## Rabep1 Rab GTPase-binding effector protein 1 in Rattus norvegicus [O35550]

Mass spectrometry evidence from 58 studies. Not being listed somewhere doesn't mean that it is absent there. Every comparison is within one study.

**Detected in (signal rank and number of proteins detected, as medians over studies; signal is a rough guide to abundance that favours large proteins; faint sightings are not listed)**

* lateral septum  no. 420 of 3800 (1 study)
* neurointermediate lobe of pituitary  no. 800 of 7400 (2 studies, 740 to 860)
* medial prefrontal cortex  no. 920 of 4500 (1 study)
* nucleus accumbens  no. 1300 of 5900 (2 studies, 970 to 1600)
* INS-1 cells  no. 1200 of 5000 (1 study)
* frontal cortex  no. 1400 of 5800 (2 studies, 880 to 1800)
* cortical neurons  no. 1200 of 4700 (1 study)
* hippocampus  no. 1300 of 4600 (8 studies, middle half 900 to 1700)
* medial amygdala  no. 1300 of 4500 (1 study)
* visual cortex  no. 870 of 1900 (1 study)
* INS-1 832/13 cells  no. 1200 of 3200 (1 study)
* PC12 cells  no. 1200 of 2900 (2 studies, 990 to 1300)
* neocortex  no. 1500 of 3300 (1 study)
* oligodendrocyte precursor cells  no. 1500 of 3400 (1 study)
* left atrium  no. 2000 of 5600 (1 study)
* cardiac fibroblasts  no. 1400 of 2800 (1 study)
* cardiomyocytes  no. 1700 of 4000 (3 studies, 1600 to 1900)
* spinal cord  no. 2000 of 5500 (4 studies, 1400 to 2100)
* right atrium  no. 2100 of 5700 (1 study)
* cerebellar white matter  no. 1900 of 4900 (1 study)
* cerebellum molecular layer  no. 2200 of 5100 (1 study)
* right ventricle  no. 2200 of 5300 (1 study)
* heart ventricle  no. 1400 of 2100 (1 study)
* left ventricle  no. 2300 of 5400 (1 study)
* trigeminal ganglion  no. 2200 of 4800 (1 study)
* liver  no. 2000 of 3700 (5 studies, 1700 to 3800)
* brain  no. 1900 of 3200 (7 studies, 1100 to 2600)
* heart  no. 2500 of 5500 (4 studies, 1600 to 3200)
* R28 cells  no. 2300 of 4200 (1 study)
* NR8383 cells  no. 2900 of 6000 (1 study)
* cultured neuronal cells  no. 3000 of 6300 (1 study)
* primitive heart tube  no. 3400 of 7100 (1 study)
* INS-1E cells  no. 4200 of 10000 (1 study)
* glomerulus  no. 3600 of 6200 (1 study)
* bone marrow mesenchymal stromal cells  no. 4000 of 7300 (1 study)
* kidney  no. 4200 of 7600 (2 studies, 3300 to 5200)
* heart primordium  no. 4400 of 7200 (1 study)

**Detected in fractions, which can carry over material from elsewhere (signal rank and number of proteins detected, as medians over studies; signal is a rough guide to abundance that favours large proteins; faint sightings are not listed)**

* frontal cortex, synaptosomes  no. 960 of 6700 (1 study)
* INS-1E cells, cytoplasm  no. 2000 of 6800 (1 study)

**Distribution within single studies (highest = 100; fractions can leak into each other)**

* fractions of INS-1E cells: cytoplasm 100, whole 32, nucleus 6, membranes 4

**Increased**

* left ventricular myocardium of adult male Sprague-Dawley rats; 4 h after 13.5 min ischemia-reperfusion vs early time point, without preconditioning: 1.6× (n=8)
* membrane-enriched fraction of rat L6 myoblast cell line differentiated into myotubes; 3 days of differentiation vs undifferentiated myoblasts: 1.4× (n=3)
* membrane-enriched fraction of rat L6 myoblast cell line differentiated into myotubes; 7-day myotubes vs undifferentiated myoblasts: 1.5× (n=3)

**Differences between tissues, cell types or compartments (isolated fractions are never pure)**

* Rattus norvegicus INS-1E cells; cytoplasm vs total lysate: 2.3× higher (n=3)
* Rattus norvegicus INS-1E cells; membrane fraction vs total lysate: 8.2× lower (n=3)
* Rattus norvegicus INS-1E cells; nucleus vs total lysate: 5.6× lower (n=3)

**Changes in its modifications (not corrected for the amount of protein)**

* S416 phosphorylation (O35550): differentiated rat L6 myotubes; DNP vs untreated: 5× higher (n=4)
* S416 phosphorylation (O35550): differentiated rat L6 myotubes; aripiprazole vs untreated: 4.9× higher (n=4)